Title: Membrane protein complexes of the ammonia-oxidizing archaeon Nitrososphaera viennensis separated by blue native PAGE (1 to 263 of 527)

Nitrososphaera viennensis is a soil archaeon that gains energy by oxidizing ammonia, a first step of nitrification carried out by the copper-dependent membrane enzyme ammonia monooxygenase (AMO). Cells grown continuously in a bioreactor were broken, and membranes were collected by ultracentrifugation and solubilized with the mild detergent DDM. The native complexes were then separated on a blue native gel. Selected bands were cut out and identified by mass spectrometry, and the values here combine those bands.

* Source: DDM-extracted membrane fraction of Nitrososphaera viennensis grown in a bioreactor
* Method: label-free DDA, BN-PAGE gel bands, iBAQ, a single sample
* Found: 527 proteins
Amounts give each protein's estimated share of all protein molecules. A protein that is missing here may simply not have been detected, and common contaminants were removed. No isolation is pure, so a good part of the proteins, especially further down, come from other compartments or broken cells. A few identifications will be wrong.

rank,gene,accession,protein_name,amount (ppm)
1,NVIE_016740,A0A060HS03,Uncharacterized protein,160000
2,NVIE_004540,A0A060HGB8,Uncharacterized protein,130000
3,amoC4,A0A060HLS1,Ammonia monooxygenase subunit C,110000
4,amoX,A0A060HKG4,Putative ammonia monooxygenase-associated protein,77000
5,amoA,A0A060HNG6,Ammonia monooxygenase subunit A,64000
6,NVIE_004550,A0A060HD33,Uncharacterized protein,54000
7,amoB,A0A060HVN7,Ammonia monooxygenase subunit B,42000
8,NVIE_024150,A0A060HND3,"ABC uptake transporter, substrate-binding protein",42000
9,NVIE_014370,A0A060HJH3,"Putative Copper binding protein, plastocyanin/azurin family",31000
10,NVIE_013530,A0A060HPV9,PEFG-CTERM sorting domain-containing protein,30000
11,NVIE_027550,A0A060HVG4,Putative blue (Type 1) copper domain protein,21000
12,NVIE_028570,A0A060HUM0,CARDB domain-containing protein,13000
13,coxB,A0A060HPG5,Putative heme-copper oxidase subunit II,10000
14,secB,A0A060HC39,Preprotein translocase subunit SecG,8600
15,NVIE_027290,A0A060HPE4,Uncharacterized protein,7400
16,NVIE_001500,A0A060HFG1,Uncharacterized protein,5500
17,atpI,A0A060HN12,V-type ATP synthase subunit I,5200
18,coxA1,A0A060HUC8,Heme-copper oxidase subunit I,5100
19,atpC,A0A060HTY0,"Archaeal A1A0-type ATP synthase, subunit C",5100
20,NVIE_017520,A0A060HLB9,LemA family protein,5000
21,amt1,A0A060HFT5,Ammonium transporter,5000
22,NVIE_028560,A0A060HPR4,"ABC efflux transporter, FtsX-domain permease protein",4800
23,NVIE_024170,A0A060HU95,"ABC uptake transporter, permease protein",4600
24,secE,A0A060HV35,Protein translocase SecE subunit,4400
25,NVIE_021780,A0A060HLV5,Uncharacterized protein,4300
26,NVIE_003100,A0A060HCP5,Uncharacterized protein,4200
27,secY,A0A060HJD1,Protein translocase subunit SecY,4000
28,NVIE_013950,A0A060HK17,Uncharacterized protein,3900
29,tatA2,A0A060HRH2,TatA subunit of twin-arginine targeting system,3700
30,NVIE_028580,A0A060HVQ3,"ABC efflux transporter, ATP-binding protein",3700
31,NVIE_027870,A0A060HKM0,Uncharacterized protein,3500
32,NVIE_025270,A0A060HUN4,Oligosaccharyl transferase STT3,3300
33,NVIE_029170,A0A060HPY9,Uncharacterized protein,3200
34,NVIE_028080,A0A060HKP0,Uncharacterized protein,3200
35,NVIE_029580,A0A060HUZ2,Blue (Type 1) copper domain-containing protein,3200
36,NVIE_1457,A0A060HQ44,Uncharacterized protein,3100
37,nuoJ,A0A060HIP7,NADH-quinone oxidoreductase subunit J,2800
38,sdhA,A0A060HMQ1,Succinate dehydrogenase flavoprotein subunit/fumarate reductase,2700
39,NVIE_014340,A0A060HK50,Uncharacterized protein,2400
40,rps3p,A0A060HGH8,30S ribosomal protein S3,2400
41,nuoI,A0A060HFL4,NADH-quinone oxidoreductase subunit I,2400
42,NVIE_000010,A0A060HLW8,Peptidase,2400
43,NVIE_012200,A0A060HIV7,40-residue YVTN family beta-propeller repeat protein,2200
44,nuoD,A0A060HPD0,NADH-quinone oxidoreductase subunit D,2100
45,NVIE_014350,A0A060HQ49,Uncharacterized protein,2100
46,amoC1,A0A060HM27,Ammonia monooxygenase subunit C,2000
47,nuoM,A0A060HPA2,NADH-quinone oxidoreductase subunit M,1800
48,NVIE_001950,A0A060HFL5,Putative sensor protein,1700
49,sdhC,A0A060HLL6,Putative succinate dehydrogenase/fumarate reductase,1700
50,NVIE_017480,A0A060HR70,Putative signal peptidase I,1700
51,nuoC,A0A060HQG4,NADH-quinone oxidoreductase subunit C,1700
52,NVIE_020970,A0A060HLJ3,Uncharacterized protein,1600
53,NVIE_004910,A0A060HM83,Uncharacterized protein,1600
54,NVIE_002600,A0A060HLK5,Putative blue (Type1) copper domain-containing protein,1600
55,nuoL,A0A060HJE3,NADH-quinone oxidoreductase subunit L,1400
56,atpE,A0A060HIZ5,V-type proton ATPase subunit E,1400
57,thsA,A0A060HVX6,Archaeal thermosome,1400
58,NVIE_026290,A0A060HN48,Peptidase M50 (Modular protein),1300
59,nuoB,A0A060HIR2,NADH-quinone oxidoreductase subunit B,1200
60,NVIE_016730,A0A060HR06,Uncharacterized protein,1200
61,amt3,A0A060HN92,Ammonium transporter,1200
62,sdhB,A0A060HCL0,FeS-center protein of succinate dehydrogenase/fumarate reductase,1100
63,NVIE_001040,A0A060HFY7,"Putative membrane associated signal transduction histidine kinase, with phosphoacceptor and ATP binding domain",1100
64,NVIE_013120,A0A060HQV1,Late embryogenesis abundant protein LEA-2 subgroup domain-containing protein,1100
65,NVIE_017410,A0A060HKK3,Uncharacterized protein,1100
66,NVIE_007020,A0A060HI14,Uncharacterized protein,1100
67,NVIE_009270,A0A060HPL6,UpsA-like archaeal pilin,1100
68,NVIE_022400,A0A060HSR2,Uncharacterized protein,1100
69,NVIE_020110,A0A060HL89,Uncharacterized protein,1100
70,NVIE_013870,A0A060HPZ7,Putative membrane protein,1100
71,NVIE_028050,A0A060HUG7,"ABC uptake transporter, substrate-binding protein",1000
72,NVIE_000510,A0A060HBT0,PKD domain-containing protein,1000
73,hsp21,A0A060HNM8,Heat-shock protein Hsp21,1000
74,petB,A0A060HMP2,Putative cytochrome b/b6,1000
75,NVIE_000360,A0A060HBR3,4Fe-4S ferredoxin iron-sulfur binding domain protein,990
76,NVIE_006490,A0A060HH13,Putative peptidase M50,980
77,NVIE_025910,A0A060HUX3,Uncharacterized protein,980
78,NVIE_014050,A0A060HG84,Stomatin-like protein,870
79,NVIE_029200,A0A060HNY9,Putative rhomboid family protein,870
80,ctaB-1,A0A060HMV6,Protoheme IX farnesyltransferase,860
81,NVIE_007830,A0A060HP75,DUF1512 domain-containing protein,850
82,NVIE_010760,A0A060HIE3,Thioredoxin domain-containing protein,820
83,atpA,A0A060HN08,V-type ATP synthase alpha chain,810
84,NVIE_014310,A0A060HR63,Copper resistance protein CopC/CopD,800
85,NVIE_028400,A0A060HKS1,Radical SAM domain protein,780
86,NVIE_013460,A0A060HJ83,Putative iron/lead transporter,780
87,NVIE_000340,A0A060HM05,Sulfurtransferase,780
88,NVIE_016160,A0A060HK31,"Peptide/opine/nickel ABC uptake transporter, substrate-binding protein",770
89,NVIE_003330,A0A060HCR5,Putative streptogramin lyase,750
90,nuoK,A0A060HQE4,NADH-quinone oxidoreductase subunit K,750
91,NVIE_028180,A0A060HVK9,Uncharacterized protein,700
92,NVIE_011420,A0A060HQC1,RDD family protein,690
93,rpl10p,A0A060HH77,50S ribosomal protein L10,680
94,mscL,A0A060HFI0,Large-conductance mechanosensitive ion channel,670
95,NVIE_001570,A0A060HME2,"Putative membrane associated signal transduction histidine kinase, with extracellular ligand binding and ATP binding domain",660
96,atpB,A0A060HSU8,V-type ATP synthase beta chain,650
97,sdhD,A0A060HGK2,Putative succinate dehydrogenase/fumarate reductase,650
98,NVIE_000890,A0A060HFW9,Putative ferredoxin,650
99,NVIE_024160,A0A060HT69,"ABC uptake transporter, ATP-binding protein",640
100,mscS,A0A060HKT3,Putative mechanosensitive ion channel MscS,620
101,NVIE_014240,A0A060HGA7,Uncharacterized protein,560
102,ctaB-2,A0A060HUC0,Protoheme IX farnesyltransferase,560
103,cdc48-6,A0A060HU21,"AAA family ATPase, CDC48 subfamily protein",560
104,NVIE_001930,A0A060HLB0,Putative sensor protein,550
105,NVIE_018480,A0A060HLK2,Uncharacterized protein,530
106,NVIE_029440,A0A060HW07,Uncharacterized protein,500
107,NVIE_008690,A0A060HNF2,DUF3198 domain-containing protein,490
108,ths5,A0A060HJE7,Archaeal thermosome,480
109,psmA1,A0A060HMB0,Proteasome endopeptidase complex,480
110,NVIE_023440,A0A060HMA0,Emp24/gp25L/p24 family protein,470
111,NVIE_000120,A0A060HBN5,DUF432 domain-containing protein,470
112,NVIE_015120,A0A060HRC9,Putative Uncharacterized membrane-associated protein,470
113,NVIE_028060,A0A060HVJ9,"ABC uptake transporter, permease protein",470
114,NVIE_2798,A0A060HUA5,Uncharacterized protein,460
115,flaB2,A0A060HIR5,Flagellin,450
116,NVIE_003430,A0A060HCS4,Putative blue (Type 1) copper domain protein,440
117,nuoN,A0A060HFK6,NADH-quinone oxidoreductase subunit N,440
118,NVIE_000070,A0A060HBN0,DUF6438 domain-containing protein,440
119,NVIE_026350,A0A060HK76,"Putative membrane associated signal transduction histidine kinase, with PAS fold, HAMP linker, phosphoacceptor, ATP binding domain",430
120,ef1a,A0A060HQ54,Elongation factor 1-alpha,420
121,NVIE_017130,A0A060HR39,DUF373 family protein,370
122,nuoH,A0A060HJG6,NADH-quinone oxidoreductase subunit H,370
123,corA,A0A060HH16,Putative CorA ion transporter,370
124,NVIE_002220,A0A060HML7,Beta propeller domain containing protein,360
125,NVIE_005910,A0A060HGU1,Uncharacterized protein,360
126,rpl10e,A0A060HGS7,50S ribosomal protein L10e,360
127,NVIE_018270,A0A060HSE2,Uncharacterized protein,360
128,dnaK,A0A060HMF2,Chaperone protein DnaK,360
129,NVIE_027780,A0A060HPJ0,DUF3108 domain-containing protein,360
130,NVIE_011300,A0A060HP70,Putative 2-alkenal reductase,360
131,NVIE_023070,A0A060HSV9,Uncharacterized transporter,360
132,NVIE_027010,A0A060HNE0,Uncharacterized protein,350
133,NVIE_008600,A0A060HIE5,Uncharacterized protein,350
134,NVIE_027570,A0A060HKJ2,Uncharacterized protein,340
135,NVIE_014250,A0A060HK41,Uncharacterized protein,340
136,NVIE_003500,A0A060HLS9,Putative exosortase/archaeosortase family protein,340
137,NVIE_013370,A0A060HG28,"Putative glycosyl transferase, family 4",330
138,NVIE_023340,A0A060HM90,Uncharacterized protein,330
139,psmB1,A0A060HGL0,Proteasome subunit beta,330
140,NVIE_023630,A0A060HMB7,Putative PQQ dependent glucose 1-dehydrogenase,320
141,NVIE_014470,A0A060HJI2,Major facilitator superfamily transporter,320
142,NVIE_030270,A0A060HLB2,SpaA-like prealbumin fold domain-containing protein,310
143,accC,A0A060HJZ9,"Acetyl-CoA/propionyl-CoA carboxylase, biotin carboxylation subunit",300
144,petC,A0A060HFV1,Putative Rieske 2Fe-2S domain cytochrome b6-f complex iron-sulfur subunit,300
145,dppC,A0A060HKX8,"Peptide/opine/nickel ABC uptake transporter, permease protein",290
146,pgsA,A0A060HMF5,CDP-diacylglycerol--glycerol-3-phosphate 3-phosphatidyltransferase,290
147,NVIE_024930,A0A060HNN1,Uncharacterized protein,290
148,appB,A0A060HH10,"Peptide/opine/nickel ABC uptake transporter, permease protein",280
149,sufD,A0A060HQN8,Putative FeS cluster assembly protein sufD,270
150,hsp20-4,A0A060HNB5,Heat shock protein Hsp20,270
151,NVIE_000620,A0A060HFU0,Uncharacterized protein,260
152,NVIE_004970,A0A060HN93,"Regulatory protein, ArsR",260
153,NVIE_005870,A0A060HDJ7,Uncharacterized protein,260
154,NVIE_007950,A0A060HI89,Putative radical SAM domain protein,250
155,NVIE_017570,A0A060HLC3,Uncharacterized protein,250
156,NVIE_013130,A0A060HJ45,Copper resistance protein CopD,250
157,rpl2p,A0A060HNR3,50S ribosomal protein L2,250
158,NVIE_027260,A0A060HVD8,Uncharacterized protein,250
159,NVIE_024640,A0A060HML0,Uncharacterized protein,250
160,NVIE_025900,A0A060HTU7,"ABC uptake transporter, ATP-binding protein",240
161,NVIE_021730,A0A060HLV0,Uncharacterized protein,240
162,rpl1p,A0A060HL59,50S ribosomal protein L1,230
163,rps11p,A0A060HQE8,30S ribosomal protein S11,220
164,NVIE_030120,A0A060HL97,DedA family protein,220
165,NVIE_001540,A0A060HFG8,DUF2070-domain containing protein,210
166,NVIE_000590,A0A060HM32,Putative Zinc/iron permease,210
167,NVIE_024670,A0A060HTD4,Zinc-ribbon domain-containing protein,210
168,NVIE_006650,A0A060HHT6,Putative calcium/cation antiporter family protein,210
169,NVIE_028510,A0A060HPQ8,Uncharacterized protein,210
170,nirK,A0A060HKX3,Putative copper-containing nitrite reductase,210
171,NVIE_022810,A0A060HTW6,PEFG-CTERM sorting domain-containing protein,200
172,albA2,A0A060HN46,DNA/RNA-binding protein Alba,190
173,NVIE_018960,A0A060HLQ1,Monovalent cation/proton antiporter-2 family protein,190
174,NVIE_018880,A0A060HRI8,Zinc-ribbon domain-containing protein,190
175,NVIE_021530,A0A060HTK4,Neurotransmitter-gated ion-channel transmembrane domain-containing protein,180
176,NVIE_024190,A0A060HJE2,Blue (type 1) copper domain-containing protein,180
177,NVIE_023080,A0A060HTZ0,CARDB domain-containing protein,180
178,NVIE_004520,A0A060HM41,Putative glycosyltransferase,180
179,NVIE_015460,A0A060HKM2,tRNA (guanine(46)-N(7))-methyltransferase,180
180,atpD,A0A060HTX6,V-type ATP synthase subunit D,180
181,NVIE_000600,A0A060HF44,Multicopper oxidase type 3,180
182,NVIE_008300,A0A060HHK7,Uncharacterized protein family UPF0104,180
183,NVIE_000990,A0A060HFY0,Uncharacterized protein,180
184,rps13p,A0A060HPB0,30S ribosomal protein S13,170
185,NVIE_028890,A0A060HPV5,Uncharacterized protein,160
186,NVIE_000130,A0A060HFN9,Putative CorA ion transporter,160
187,sufA,A0A060HQK9,Fe-S cluster assembly protein sufA,160
188,sufC,A0A060HL39,Putative FeS assembly ATPase SufC,160
189,NVIE_021950,A0A060HSM8,Uncharacterized protein,150
190,NVIE_011320,A0A060HIL1,Putative glycosyltransferase family 2,150
191,rpl4p,A0A060HNB3,50S ribosomal protein L4p,150
192,NVIE_006430,A0A060HNT0,Uncharacterized protein,150
193,NVIE_027880,A0A060HPK0,Water stress and hypersensitive response domain-containing protein,150
194,NVIE_010720,A0A060HF83,Cation diffusion facilitator family transporter,140
195,rps10p,A0A060HK55,30S ribosomal protein S10,140
196,NVIE_020330,A0A060HM92,Acetoacetyl-CoA thiolase,130
197,NVIE_027970,A0A060HKN0,ABC-1 domain-containing protein,130
198,rpl15p,A0A060HG71,50S ribosomal protein L15,130
199,NVIE_015230,A0A060HJS5,Uncharacterized protein,130
200,NVIE_021770,A0A060HTM1,Glycosyltransferase,120
201,NVIE_011250,A0A060HP65,Uncharacterized protein,120
202,NVIE_026360,A0A060HP80,Putative amino acid transporter,120
203,NVIE_012040,A0A060HIU4,Uncharacterized protein,120
204,thi4,A0A060HED3,Thiamine thiazole synthase,120
205,rpl7ae,A0A060HL12,50S ribosomal protein L7Ae,120
206,NVIE_014300,A0A060HK45,Copper resistance protein CopC/CopD,120
207,kdpC,A0A060HKF0,"Potassium translocating ATPase, subunit C",110
208,atpF,A0A060HNI0,"Archaeal A1A0-type ATP synthase, subunit F",110
209,NVIE_002250,A0A060HGG2,Blue (type 1) copper domain-containing protein,110
210,dnaG,A0A060HGP2,DNA primase DnaG,110
211,NVIE_003680,A0A060HCU8,Putative cupredoxin,110
212,NVIE_028020,A0A060HNN3,PEFG-CTERM sorting domain-containing protein,110
213,NVIE_011680,A0A060HJI1,Uncharacterized protein,100
214,rpl12p,A0A060HQZ0,50S ribosomal protein L12,100
215,NVIE_020230,A0A060HM78,Uncharacterized protein,100
216,NVIE_020090,A0A060HM57,Uncharacterized protein,100
217,metK,A0A060HM19,Methionine adenosyltransferase,100
218,tatC,A0A060HQH9,Sec-independent protein translocase protein TatC,98
219,NVIE_001530,A0A060HL68,DUF5666 domain-containing protein,97
220,NVIE_028280,A0A060HVM0,Uncharacterized protein,92
221,NVIE_0148,A0A060HC26,Uncharacterized protein,90
222,NVIE_002630,A0A060HCK2,Pentapeptide repeat protein,90
223,adh4,A0A060HUC6,Putative NAD-dependent alcohol dehydrogenase,86
224,NVIE_024760,A0A060HTE5,Uncharacterized protein,81
225,NVIE_005590,A0A060HDF3,"Putative membrane associated signal transduction histidine kinase, with phosphoacceptor and ATP binding domain",80
226,NVIE_007700,A0A060HE98,Uncharacterized protein,80
227,NVIE_013090,A0A060HG03,Uncharacterized protein,80
228,NVIE_020510,A0A060HS29,HTH marR-type domain-containing protein,79
229,NVIE_008700,A0A060HPF0,Glycosyltransferase 2-like domain-containing protein,77
230,NVIE_017510,A0A060HHE5,TPM domain-containing protein,76
231,NVIE_020730,A0A060HLG2,Monovalent cation/proton antiporter-2 family protein,76
232,NVIE_021690,A0A060HIP8,Uncharacterized protein,75
233,rpl6p,A0A060HGG4,50S ribosomal protein L6,74
234,rpl3p,A0A060HGI5,50S ribosomal protein L3p,74
235,NVIE_005330,A0A060HDC1,Uncharacterized protein,74
236,rpl30p,A0A060HK13,50S ribosomal protein L30,74
237,copA1,A0A060HNB6,Copper-exporting P-type ATPase A,74
238,kdpB,A0A060HPD2,Potassium-transporting ATPase ATP-binding subunit,73
239,albA,A0A060HMU9,DNA/RNA-binding protein Alba,73
240,NVIE_014360,A0A060HR68,Uncharacterized protein,72
241,rpoB,A0A060HG39,DNA-directed RNA polymerase subunit beta,71
242,NVIE_021030,A0A060HIH5,"Putative Zinc uptake transporter, permease protein",70
243,rpoE,A0A060HG43,"DNA-directed RNA polymerase, subunit E",69
244,NVIE_014260,A0A060HQ38,Uncharacterized protein,69
245,rpl18e,A0A060HBP6,50S ribosomal protein L18e,68
246,cimA,A0A060HCK4,(R)-citramalate synthase,68
247,rpoA,A0A060HJ87,DNA-directed RNA polymerase subunit A,67
248,NVIE_019750,A0A060HRS8,Putative SAM-dependent methyltransferase,65
249,NVIE_1297,A0A060HJR8,Uncharacterized protein,64
250,NVIE_006460,A0A060HHQ7,"ABC efflux transporter, ATP-binding protein",64
251,appF,A0A060HRQ3,"Peptide/opine/nickel ABC uptake transporter, ATP-binding protein",64
252,NVIE_008800,A0A060HHR6,Transmembrane protein,63
253,rps3ae,A0A060HH27,30S ribosomal protein S3ae,63
254,rps7,A0A060HG35,30S ribosomal protein S7,62
255,NVIE_022620,A0A060HIW9,Uncharacterized protein,61
256,NVIE_016690,A0A060HRZ9,Glycosyltransferase 2-like domain-containing protein,61
257,NVIE_015060,A0A060HKE5,Luciferase-like monooxygenase family protein,59
258,NVIE_003120,A0A060HMT2,CoA-binding protein,58
259,NVIE_017020,A0A060HL86,Uncharacterized protein,57
260,NVIE_012080,A0A060HPH9,Peptidyl-prolyl cis-trans isomerase,56
261,psmB2,A0A060HI51,Proteasome subunit beta,56
262,NVIE_018560,A0A060HRG3,Uncharacterized protein,54
263,NVIE_1212,A0A060HFQ5,Uncharacterized protein,54

The known AMO subunits AmoA, AmoB and AmoC rank near the top together with AmoX and two small proteins, NVIE_004540 and NVIE_004550, which were proposed as new AMO subunits named AmoY and AmoZ. The leading protein NVIE_016740 is a putative S-layer protein, and several plastocyanin-like blue copper proteins are also prominent, in line with copper-based electron transfer in ammonia-oxidizing archaea. The AmoC entry may include the near-identical homolog AmoC6, which these gel-band peptides could not tell apart, and the list only reflects proteins in the bands that were cut.